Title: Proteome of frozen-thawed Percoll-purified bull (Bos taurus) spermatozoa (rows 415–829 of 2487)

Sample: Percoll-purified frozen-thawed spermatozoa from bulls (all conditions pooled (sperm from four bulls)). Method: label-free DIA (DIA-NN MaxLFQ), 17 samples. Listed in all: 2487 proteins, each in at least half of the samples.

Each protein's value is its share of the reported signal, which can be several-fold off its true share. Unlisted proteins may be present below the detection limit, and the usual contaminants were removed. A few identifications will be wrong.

rank,symbol,description,amount (%)
415,AKR1B1,Aldo-keto reductase family 1 member B1,0.025
416,UQCR10,Cytochrome b-c1 complex subunit 9,0.024
417,TUBB3,Tubulin beta-3 chain,0.024
418,SPADH1,Spermadhesin-1,0.024
419,ATP1A4,,0.024
420,SPATA6,Spermatogenesis-associated protein 6,0.024
421,CCT7,T-complex protein 1 subunit eta,0.024
422,H1-7,Testis-specific H1 histone,0.024
423,MS4A14,Membrane spanning 4-domains A14,0.023
424,CCT2,T-complex protein 1 subunit beta,0.023
425,LYPLA1,Acyl-protein thioesterase 1,0.023
426,HAGH,"Hydroxyacylglutathione hydrolase, mitochondrial",0.023
427,OAT,"Ornithine aminotransferase, mitochondrial",0.023
428,CIMAP1B,,0.023
429,SEPTIN10,Septin-10,0.023
430,GDE1,Glycerophosphodiester phosphodiesterase 1,0.022
431,AK8,Adenylate kinase 8,0.022
432,PHOSPHO1,Phosphoethanolamine/phosphocholine phosphatase,0.022
433,MPI,Mannose-6-phosphate isomerase,0.022
434,SMCP,Sperm mitochondria-associated cysteine-rich protein,0.022
435,NIT2,Omega-amidase NIT2,0.022
436,CCDC39,Coiled-coil domain-containing protein 39,0.022
437,SSMEM1,Serine rich single-pass membrane protein 1,0.022
438,SPINK9,Serine peptidase inhibitor Kazal type 9,0.022
439,GALK1,Galactokinase,0.022
440,LOC532875,AAA+ ATPase domain-containing protein,0.022
441,CSNK2B,Casein kinase II subunit beta,0.022
442,LIN7A,Protein lin-7 homolog A,0.022
443,NDUFA6,NADH dehydrogenase [ubiquinone] 1 alpha subcomplex subunit 6,0.022
444,ECHS1,"Enoyl-CoA hydratase, mitochondrial",0.022
445,GEMIN6,,0.022
446,SEPTIN5,Septin-5,0.021
447,SUN5,Sad1 and UNC84 domain containing 5,0.021
448,RNASE6,Ribonuclease K6,0.021
449,PSMA7,Proteasome subunit alpha type-7,0.021
450,GSTT4,glutathione transferase,0.021
451,TMEM190,Transmembrane protein 190,0.021
452,PSMA4,Proteasome subunit alpha type-4,0.021
453,DYNLT2,Dynein light chain Tctex-type 2,0.021
454,GSK3B,Glycogen synthase kinase-3 beta,0.021
455,GNPAT,Dihydroxyacetone phosphate acyltransferase,0.021
456,NDUFB10,NADH dehydrogenase [ubiquinone] 1 beta subcomplex subunit 10,0.021
457,ABCA14,ATP binding cassette subfamily A member 14,0.021
458,FDPS,Farnesyl pyrophosphate synthase,0.021
459,PPEF1,Serine/threonine-protein phosphatase with EF-hands,0.021
460,GSTT2,glutathione transferase,0.021
461,ABHD16B,Abhydrolase domain containing 16B,0.021
462,PGP,Glycerol-3-phosphate phosphatase,0.02
463,POC1B,POC1 centriolar protein homolog B,0.02
464,VAT1,Synaptic vesicle membrane protein VAT-1 homolog,0.02
465,CFAP53,Cilia- and flagella-associated protein 53,0.02
466,ACOT7,,0.02
467,NDUFB5,"NADH dehydrogenase [ubiquinone] 1 beta subcomplex subunit 5, mitochondrial",0.02
468,HTRA2,"Serine protease HTRA2, mitochondrial",0.02
469,CSNK2A2,Casein kinase II subunit alpha',0.02
470,UBXN11,,0.02
471,NDUFS8,"NADH dehydrogenase [ubiquinone] iron-sulfur protein 8, mitochondrial",0.02
472,NAGA,Alpha-N-acetylgalactosaminidase,0.02
473,DNAH7,Dynein axonemal heavy chain 7,0.02
474,IQCF2,IQ domain-containing protein F2,0.02
475,ACAD9,"Complex I assembly factor ACAD9, mitochondrial",0.019
476,ALMS1,ALMS1 centrosome and basal body associated protein,0.019
477,TMEM30A,Cell cycle control protein 50A,0.019
478,CDC34,,0.019
479,CISD1,CDGSH iron-sulfur domain-containing protein 1,0.019
480,CHCHD3,MICOS complex subunit MIC19,0.019
481,NNT,"NAD(P) transhydrogenase, mitochondrial",0.019
482,TOMM34,Mitochondrial import receptor subunit TOM34,0.019
483,CPT2,"Carnitine O-palmitoyltransferase 2, mitochondrial",0.019
484,ACSBG2,Long-chain-fatty-acid--CoA ligase ACSBG2,0.019
485,TCP1,T-complex protein 1 subunit alpha,0.019
486,FUCA1,Tissue alpha-L-fucosidase,0.019
487,LYRM4,LYR motif-containing protein 4,0.019
488,CFAP107,Cilia- and flagella-associated protein 107,0.019
489,DNAH10,Dynein axonemal heavy chain 10,0.018
490,PSMA3,Proteasome subunit alpha type-3,0.018
491,CCT5,T-complex protein 1 subunit epsilon,0.018
492,STOML2,"Stomatin-like protein 2, mitochondrial",0.018
493,PFKM,"ATP-dependent 6-phosphofructokinase, muscle type",0.018
494,PPA2,inorganic diphosphatase,0.018
495,PSMG2,Proteasome assembly chaperone 2,0.018
496,GGH,Gamma-glutamyl hydrolase,0.018
497,DNAH2,Dynein axonemal heavy chain 2,0.018
498,TMEM38B,Trimeric intracellular cation channel type B,0.017
499,TMEM11,"Transmembrane protein 11, mitochondrial",0.017
500,NDUFS5,NADH dehydrogenase [ubiquinone] iron-sulfur protein 5,0.017
501,Ociad1,OCIA domain-containing protein 1,0.017
502,GOT1,"Aspartate aminotransferase, cytoplasmic",0.017
503,ARL8B,ADP-ribosylation factor-like protein 8B,0.017
504,ODAD4,Outer dynein arm-docking complex subunit 4,0.017
505,GPX5,Glutathione peroxidase,0.017
506,NDUFB7,NADH dehydrogenase [ubiquinone] 1 beta subcomplex subunit 7,0.017
507,COIL,Coilin,0.017
508,CCT8,T-complex protein 1 subunit theta,0.017
509,PCYT1A,choline-phosphate cytidylyltransferase,0.017
510,AP2S1,AP-2 complex subunit sigma,0.017
511,RPS8,Small ribosomal subunit protein eS8,0.017
512,RHOA,Transforming protein RhoA,0.017
513,H2AC21,,0.017
514,ACP1,Low molecular weight phosphotyrosine protein phosphatase,0.017
515,NDUFA12,NADH dehydrogenase [ubiquinone] 1 alpha subcomplex subunit 12,0.017
516,TSSK4,Testis-specific serine/threonine-protein kinase 4,0.017
517,SAXO3,Stabilizer of axonemal microtubules 3,0.017
518,ATP6V1E2,V-type proton ATPase subunit E 2,0.017
519,MNS1,Meiosis-specific nuclear structural protein 1,0.017
520,SDR39U1,Epimerase family protein SDR39U1,0.016
521,LOC522128,Ig-like domain-containing protein,0.016
522,CFAP57,Cilia- and flagella-associated protein 57,0.016
523,PDP1,"[Pyruvate dehydrogenase [acetyl-transferring]]-phosphatase 1, mitochondrial",0.016
524,MIF,Macrophage migration inhibitory factor,0.016
525,DNAH12,Dynein axonemal heavy chain 12,0.016
526,PSMB5,Proteasome subunit beta type-5,0.016
527,FAM161A,Protein FAM161A,0.016
528,CSNK1A1,Casein kinase I isoform alpha,0.016
529,FABP3,"Fatty acid-binding protein, heart",0.016
530,LOC107131211,Uncharacterized protein,0.016
531,TTC19,Tetratricopeptide repeat domain 19,0.016
532,ENKUR,Enkurin,0.016
533,LOC524236,Histone H2A,0.016
534,KNSTRN,Kinetochore localized astrin (SPAG5) binding protein,0.016
535,SPATA20,Spermatogenesis-associated protein 20,0.016
536,HSP90AA1,Heat shock protein HSP 90-alpha,0.015
537,LY6G5C,Lymphocyte antigen 6 complex locus protein G5c,0.015
538,C22H3orf84,Uncharacterized protein MGC137053,0.015
539,SPMIP7,Sperm microtubule inner protein 7,0.015
540,CCT8L2,,0.015
541,CFAP58,,0.015
542,C2CD6,C2 calcium dependent domain containing 6,0.015
543,PSMA8,Proteasome subunit alpha type,0.015
544,CA2,Carbonic anhydrase 2,0.015
545,MT-ND4,NADH-ubiquinone oxidoreductase chain 4,0.015
546,MARCHF10,RING-type E3 ubiquitin transferase,0.015
547,FAAH,Fatty-acid amide hydrolase 1,0.015
548,CYB5D1,Cytochrome b5 domain-containing protein 1,0.015
549,IDH1,Isocitrate dehydrogenase [NADP] cytoplasmic,0.015
550,AK2,"Adenylate kinase 2, mitochondrial",0.015
551,SPEM1,Spermatid maturation protein 1,0.015
552,TRIM42,Tripartite motif containing 42,0.015
553,SENP8,Sentrin-specific protease 8,0.015
554,PRR30,Proline rich 30,0.015
555,F1MIM1,,0.015
556,DGUOK,Deoxyguanosine kinase,0.015
557,LOC112443487,tryptase,0.015
558,CFAP70,Cilia and flagella associated protein 70,0.015
559,NRDC,Nardilysin,0.015
560,ME2,Malic enzyme,0.015
561,HSD17B8,(3R)-3-hydroxyacyl-CoA dehydrogenase,0.015
562,CSNKA2IP,,0.015
563,SSNA1,Microtubule nucleation factor SSNA1,0.015
564,H2AC20,Histone H2A type 2-C,0.014
565,CFAP97D1,CFAP97 domain containing 1,0.014
566,NDUFV3,"NADH dehydrogenase [ubiquinone] flavoprotein 3, mitochondrial",0.014
567,QSOX1,,0.014
568,PGAM5,"Serine/threonine-protein phosphatase PGAM5, mitochondrial",0.014
569,CHCHD6,MICOS complex subunit MIC25,0.014
570,MPC2,Mitochondrial pyruvate carrier,0.014
571,CYB5B,Cytochrome b5,0.014
572,ODAD1,Outer dynein arm-docking complex subunit 1,0.014
573,XPNPEP3,Xaa-Pro aminopeptidase,0.014
574,HSCB,Iron-sulfur cluster co-chaperone protein HscB,0.014
575,MPC1L,Mitochondrial pyruvate carrier,0.014
576,PIERCE1,Piercer of microtubule wall 1 protein,0.014
577,PCMT1,Protein-L-isoaspartate(D-aspartate) O-methyltransferase,0.014
578,LOC516108,Uncharacterized protein,0.014
579,NDUFS2,"NADH dehydrogenase [ubiquinone] iron-sulfur protein 2, mitochondrial",0.014
580,PSMB4,Proteasome subunit beta type-4,0.014
581,IQGAP2,IQ motif containing GTPase activating protein 2,0.014
582,PSMB2,Proteasome subunit beta type-2,0.014
583,TIMM21,Mitochondrial import inner membrane translocase subunit Tim21,0.014
584,LOC100301024,Core Histone H2A/H2B/H3 domain-containing protein,0.014
585,PSMB7,Proteasome subunit beta type-7,0.014
586,PC,"Pyruvate carboxylase, mitochondrial",0.014
587,NDUFB6,NADH dehydrogenase [ubiquinone] 1 beta subcomplex subunit 6,0.014
588,Q2TBK0,Uncharacterized protein C6orf163 homolog,0.014
589,RAB11B,Ras-related protein Rab-11B,0.014
590,SEPTIN8,Septin-8,0.014
591,TEX50,Testis expressed 50,0.014
592,CEP135,Centrosomal protein 135,0.013
593,SPMIP3,Protein SPMIP3,0.013
594,CAMK4,Calcium/calmodulin-dependent protein kinase type IV,0.013
595,PLBD1,Phospholipase B-like 1,0.013
596,ACYP1,Acylphosphatase-1,0.013
597,CD59,CD59 glycoprotein,0.013
598,NFS1,Cysteine desulfurase,0.013
599,LOC112442305,MSP domain-containing protein,0.013
600,NDUFS6,"NADH dehydrogenase [ubiquinone] iron-sulfur protein 6, mitochondrial",0.013
601,CMTM1,,0.013
602,Q2M2T8,Uncharacterized protein C1orf185 homolog,0.013
603,LOC112442048,Disintegrin and metalloproteinase domain-containing protein 1a-like,0.013
604,NDUFS7,"NADH dehydrogenase [ubiquinone] iron-sulfur protein 7, mitochondrial",0.013
605,NXN,Nucleoredoxin,0.013
606,ABHD16A,Phosphatidylserine lipase ABHD16A,0.013
607,ALDH9A1,4-trimethylaminobutyraldehyde dehydrogenase,0.013
608,PCSK4,Proprotein convertase subtilisin/kexin type 4,0.013
609,GCSH,"Glycine cleavage system H protein, mitochondrial",0.013
610,COX6B1,Cytochrome c oxidase subunit 6B1,0.013
611,DRC7,Dynein regulatory complex subunit 7,0.013
612,DNPEP,Aspartyl aminopeptidase,0.013
613,VKORC1L1,,0.013
614,HSPA4L,,0.013
615,CCT6B,T-complex protein 1 subunit zeta-2,0.013
616,FAM81B,Protein FAM81B,0.013
617,ST13,Heat shock 70kD protein binding protein,0.013
618,AASS,"Alpha-aminoadipic semialdehyde synthase, mitochondrial",0.013
619,TCP11,T-complex 11,0.013
620,PDK3,Protein-serine/threonine kinase,0.013
621,ABCA3,ATP binding cassette subfamily A member 3,0.013
622,MCM4,DNA replication licensing factor MCM4,0.012
623,SPMAP2,,0.012
624,TXNRD2,"Thioredoxin reductase 2, mitochondrial",0.012
625,SELENOV,Selenoprotein V,0.012
626,NDRG3,Protein NDRG3,0.012
627,IGBP1,IGBP1 protein,0.012
628,FAHD2B,"Oxaloacetate tautomerase FAHD2B, mitochondrial",0.012
629,RGS22,Regulator of G-protein signaling 22,0.012
630,FHL1,Four and a half LIM domains 1,0.012
631,SPCS3,Signal peptidase complex subunit 3,0.012
632,KYAT3,Kynurenine--oxoglutarate transaminase 3,0.012
633,P02784,Seminal plasma protein PDC-109,0.012
634,LMNA,Prelamin-A/C,0.012
635,BANF1,Barrier-to-autointegration factor,0.012
636,LOC523458,Core Histone H2A/H2B/H3 domain-containing protein,0.012
637,LYZL6,Lysozyme-like protein 6,0.012
638,A0A3Q1MUU4,,0.012
639,C11H2orf74,,0.012
640,NUDT9,"ADP-ribose pyrophosphatase, mitochondrial",0.012
641,Q32LJ3,Uncharacterized protein CXorf65 homolog,0.012
642,HSP90AB1,Heat shock protein HSP 90-beta,0.012
643,LRRC18,Leucine-rich repeat-containing protein 18,0.012
644,F1N7P3,EF-hand domain-containing protein,0.012
645,SPG7,Mitochondrial inner membrane m-AAA protease component paraplegin,0.012
646,LOC777593,Uncharacterized protein LOC777593,0.012
647,AGPAT5,1-acylglycerol-3-phosphate O-acyltransferase 5,0.012
648,CLXN,Calaxin,0.012
649,SLC25A12,SLC25A12 protein,0.012
650,GARIN1A,Golgi associated RAB2 interactor 1A,0.012
651,INSL6,Insulin-like peptide INSL6,0.012
652,SPMAP2L,Sperm microtubule associated protein 2 like,0.012
653,SYPL1,Synaptophysin like 1,0.011
654,DNAJC11,DnaJ homolog subfamily C member 11,0.011
655,PRSS42,Serine protease 42,0.011
656,SEPTIN7,Septin-7,0.011
657,AMZ2,Archaemetzincin-2,0.011
658,RIDA,2-iminobutanoate/2-iminopropanoate deaminase,0.011
659,CRISP2,Cysteine rich secretory protein 2,0.011
660,DHRS4,Dehydrogenase/reductase SDR family member 4,0.011
661,CFAP91,Cilia- and flagella-associated protein 91,0.011
662,NDUFA11,NADH dehydrogenase [ubiquinone] 1 alpha subcomplex subunit 11,0.011
663,GLRX5,"Glutaredoxin-related protein 5, mitochondrial",0.011
664,FAM162A,Protein FAM162A,0.011
665,RAB28,Ras-related protein Rab-28,0.011
666,CCDC159,Coiled-coil domain containing 159,0.011
667,CAND1,Cullin-associated NEDD8-dissociated protein 1,0.011
668,DNAI7,Dynein axonemal intermediate chain 7,0.011
669,PRSS45,Serine protease 45,0.011
670,ATP6V1A,V-type proton ATPase catalytic subunit A,0.011
671,WDR64,WD repeat domain 64,0.011
672,PDPR,"Pyruvate dehydrogenase phosphatase regulatory subunit, mitochondrial",0.011
673,CFAP61,Cilia and flagella associated protein 61,0.011
674,PTPA,Serine/threonine-protein phosphatase 2A activator,0.011
675,NDUFS4,"NADH dehydrogenase [ubiquinone] iron-sulfur protein 4, mitochondrial",0.011
676,GRPEL1,"GrpE protein homolog 1, mitochondrial",0.011
677,ARMC3,Armadillo repeat containing 3,0.01
678,CFAP96,Cilia-and flagella-associated protein 96,0.01
679,LYRM7,Complex III assembly factor LYRM7,0.01
680,UBXN6,UBX domain-containing protein 6,0.01
681,NAXD,ATP-dependent (S)-NAD(P)H-hydrate dehydratase,0.01
682,MMUT,"Methylmalonyl-CoA mutase, mitochondrial",0.01
683,BTBD16,BTB/POZ domain-containing protein 16,0.01
684,LOC112441459,Uncharacterized protein,0.01
685,SLC16A1,Monocarboxylate transporter 1,0.01
686,CFAP157,Cilia- and flagella-associated protein 157,0.01
687,LETM2,Leucine zipper and EF-hand containing transmembrane protein 2,0.01
688,RAN,GTP-binding nuclear protein Ran,0.01
689,AK9,Adenylate kinase 9,0.01
690,PSMA5,Proteasome subunit alpha type-5,0.01
691,REXO2,"Oligoribonuclease, mitochondrial",0.01
692,ODAD3,Outer dynein arm-docking complex subunit 3,0.01
693,IQUB,IQ motif and ubiquitin domain containing,0.0099
694,UBE2D3,Ubiquitin-conjugating enzyme E2 D3,0.0099
695,LRRC23,Leucine-rich repeat-containing protein 23,0.0099
696,SLC25A19,Mitochondrial thiamine pyrophosphate carrier,0.0099
697,A0A3Q1LHS9,ADAM metallopeptidase domain 29,0.0099
698,CSNK1G1,Casein kinase I isoform gamma-1,0.0098
699,DRC1,Dynein regulatory complex protein 1,0.0098
700,TIMM44,Mitochondrial import inner membrane translocase subunit TIM44,0.0098
701,CYCS,Cytochrome c,0.0097
702,DNAH3,Dynein axonemal heavy chain 3,0.0097
703,SPATA45,Spermatogenesis-associated protein 45,0.0097
704,PCCB,"Propionyl-CoA carboxylase beta chain, mitochondrial",0.0097
705,SPAG17,Sperm associated antigen 17,0.0097
706,ISCU,,0.0096
707,THNSL1,Threonine synthase like 1,0.0096
708,HDAC11,Histone deacetylase 11,0.0096
709,DNAJB6,DnaJ homolog subfamily B member 6,0.0095
710,HINT2,Adenosine 5'-monophosphoramidase HINT2,0.0095
711,PSMA2,Proteasome subunit alpha type-2,0.0095
712,NME4,"Nucleoside diphosphate kinase, mitochondrial",0.0095
713,CIMIP1,Ciliary microtubule inner protein 1,0.0095
714,OTUB1,Ubiquitin thioesterase,0.0095
715,CHDH,Choline dehydrogenase,0.0095
716,CLPP,"ATP-dependent Clp protease proteolytic subunit, mitochondrial",0.0094
717,SLC44A5,,0.0094
718,Q32L37,Uncharacterized protein C11orf71 homolog,0.0094
719,DNAH6,Dynein axonemal heavy chain 6,0.0094
720,KIF9,,0.0094
721,GARIN5A,,0.0094
722,BPIFA3,BPI fold containing family A member 3,0.0093
723,COX7A2L,"Cytochrome c oxidase subunit 7A2-like, mitochondrial",0.0093
724,CILP2,Cartilage intermediate layer protein 2,0.0093
725,LOC615258,EF-hand domain-containing protein,0.0093
726,CCDC81,Coiled-coil domain containing 81,0.0093
727,LOC100850168,Uncharacterized LOC783058,0.0092
728,CYB5R2,,0.0092
729,MAN2C1,alpha-mannosidase,0.0092
730,LMNTD2,Lamin tail domain containing 2,0.0091
731,ANKEF1,Ankyrin repeat and EF-hand domain containing 1,0.0091
732,STKLD1,Serine/threonine kinase like domain containing 1,0.0091
733,IMPA1,Inositol monophosphatase 1,0.0091
734,UGP2,UTP--glucose-1-phosphate uridylyltransferase,0.009
735,CCHCR1,Coiled-coil alpha-helical rod protein 1,0.009
736,TRAPPC1,Trafficking protein particle complex subunit 1,0.009
737,HIP1,Huntingtin-interacting protein 1,0.009
738,SCO1,"Protein SCO1 homolog, mitochondrial",0.009
739,F1MR53,,0.009
740,TUBB2B,Tubulin beta-2B chain,0.009
741,CCDC40,Coiled-coil domain 40 molecular ruler complex subunit,0.009
742,ALDH5A1,Succinate-semialdehyde dehydrogenase,0.009
743,SIAE,Sialate O-acetylesterase,0.009
744,APRT,Adenine phosphoribosyltransferase,0.009
745,DDT,D-dopachrome decarboxylase,0.0089
746,ISYNA1,Inositol-3-phosphate synthase 1,0.0089
747,HMGB4,High mobility group protein B4,0.0089
748,PTGR2,Prostaglandin reductase 2,0.0089
749,MECR,"Enoyl-[acyl-carrier-protein] reductase, mitochondrial",0.0089
750,MGC137036,Ciliary microtubule inner protein 3,0.0089
751,G5E6C5,ADAM metallopeptidase domain 20,0.0089
752,CFAP263,Cilia- and flagella-associated protein 263,0.0089
753,FDXR,"NADPH:adrenodoxin oxidoreductase, mitochondrial",0.0089
754,SSBP1,"Single-stranded DNA-binding protein, mitochondrial",0.0088
755,ACACB,Acetyl-CoA carboxylase 1,0.0088
756,SLC25A10,Mitochondrial dicarboxylate carrier,0.0088
757,ALDH7A1,Alpha-aminoadipic semialdehyde dehydrogenase,0.0088
758,C1H3orf33,Chromosome 1 C3orf33 homolog,0.0088
759,PHTF1,Protein PHTF1,0.0087
760,PPP2R1A,Serine/threonine-protein phosphatase 2A 65 kDa regulatory subunit A alpha isoform,0.0087
761,DNAH1,Dynein axonemal heavy chain 1,0.0087
762,HEXA,Beta-hexosaminidase subunit alpha,0.0087
763,RAB14,Ras-related protein Rab-14,0.0087
764,SPZ1,Spermatogenic leucine zipper protein 1,0.0087
765,A0A3Q1MQE3,,0.0087
766,BCS1L,Mitochondrial chaperone BCS1,0.0087
767,ADAM3A,ADAM metallopeptidase domain 3A (cyritestin 1),0.0087
768,LOC112447830,Uncharacterized protein,0.0087
769,VAMP3,Vesicle-associated membrane protein 3,0.0087
770,HTATIP2,Protein HTATIP2,0.0086
771,CIMAP2,Ciliary microtubule associated protein 2,0.0086
772,GFUS,GDP-L-fucose synthase,0.0086
773,UCHL1,Ubiquitin carboxyl-terminal hydrolase isozyme L1,0.0086
774,OPA1,"Dynamin-like GTPase OPA1, mitochondrial",0.0086
775,NUP93,Nuclear pore complex protein Nup93,0.0086
776,CCDC65,Dynein regulatory complex subunit 2,0.0085
777,PRSS46P,,0.0085
778,DHTKD1,2-oxoadipate dehydrogenase complex component E1,0.0085
779,TKFC,Triokinase/FMN cyclase,0.0085
780,LRRC57,Leucine-rich repeat-containing protein 57,0.0084
781,TPP2,Tripeptidyl-peptidase 2,0.0084
782,PPIL6,Probable inactive peptidyl-prolyl cis-trans isomerase-like 6,0.0084
783,LOC786928,,0.0084
784,CFAP43,Cilia- and flagella-associated protein 43,0.0083
785,DSP,Desmoplakin,0.0083
786,LIN7C/LIN7A,Protein lin-7 homolog C,0.0083
787,SARS2,"Serine--tRNA ligase, mitochondrial",0.0083
788,PRKAR1B,cAMP-dependent protein kinase type I-alpha regulatory subunit,0.0083
789,MICOS13,MICOS complex subunit MIC13,0.0083
790,RALA,small monomeric GTPase,0.0083
791,CFAP65,,0.0083
792,E1B7I3,,0.0083
793,LRRD1,Leucine-rich repeat and death domain-containing protein 1,0.0082
794,LRRC74A,Leucine rich repeat containing 74A,0.0082
795,CATIP,Ciliogenesis-associated TTC17-interacting protein,0.0082
796,EFCAB6,,0.0082
797,FTH1,Ferritin heavy chain,0.0082
798,PCCA,"Propionyl-CoA carboxylase alpha chain, mitochondrial",0.0082
799,SLC25A32,Solute carrier family 25 member 32,0.0082
800,EEF1E1,Eukaryotic translation elongation factor 1 epsilon-1,0.0082
801,PKD2L2,Polycystin-2-like protein 2,0.0082
802,CEP70,Centrosomal protein of 70 kDa,0.0081
803,DNAI3,,0.0081
804,LOC529047,Peptidase S1 domain-containing protein,0.0081
805,CLPB,Mitochondrial disaggregase,0.0081
806,TOMM40,Mitochondrial import receptor subunit TOM40 homolog,0.0081
807,IQCD,Dynein regulatory complex protein 10,0.0081
808,CPD,Carboxypeptidase D,0.0081
809,NDUFA5,NADH dehydrogenase [ubiquinone] 1 alpha subcomplex subunit 5,0.0081
810,IZUMO2,,0.0081
811,ADGB,RNA-directed DNA polymerase,0.0081
812,SPCS1,Signal peptidase complex subunit 1,0.0081
813,SIRT5,"NAD-dependent protein deacylase sirtuin-5, mitochondrial",0.0081
814,NIPSNAP3A,Nipsnap homolog 3A,0.0081
815,SLC25A22,Mitochondrial glutamate carrier 1,0.0081
816,PPP6C,Serine/threonine-protein phosphatase,0.008
817,KERA,Keratocan,0.008
818,MMAB,Corrinoid adenosyltransferase MMAB,0.008
819,VAPB,Vesicle-associated membrane protein-associated protein B,0.008
820,ECH1,"Delta(3,5)-Delta(2,4)-dienoyl-CoA isomerase, mitochondrial",0.008
821,RHCG,Ammonium transporter Rh type C,0.008
822,SLC3A2,SLC3A2 protein,0.0079
823,LRRCC1,Leucine-rich repeat and coiled-coil domain-containing protein 1,0.0079
824,CFAP210,Cilia- and flagella- associated protein 210,0.0079
825,GDI1,Rab GDP dissociation inhibitor alpha,0.0079
826,SPEM2,SPEM family member 2,0.0079
827,HINT1,Adenosine 5'-monophosphoramidase HINT1,0.0079
828,ETFRF1,Electron transfer flavoprotein regulatory factor 1,0.0079
829,PRSS50,Probable threonine protease PRSS50,0.0078